**Glycosylphosphatidylinositol (GPI) anchor (TCDM_02764) in Trypanosoma cruzi [V5BV01]**

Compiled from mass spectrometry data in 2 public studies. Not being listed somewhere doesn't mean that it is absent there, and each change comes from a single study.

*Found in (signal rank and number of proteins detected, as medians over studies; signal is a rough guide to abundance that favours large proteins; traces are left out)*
cultured cells (Trypanosoma cruzi with Rattus norvegicus)  rank 2000 of 3100 (1 study)
cultured cells  rank 2200 of 3500 (2 studies)

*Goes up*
Trypanosoma cruzi Sylvio X10 cell culture-derived trypomastigotes from infected H9-C2 cardiomyocyte cultures vs Trypanosoma cruzi Sylvio X10 epimastigotes from axenic culture; cell-derived trypomastigotes vs epimastigotes: 4.6-fold (n=4)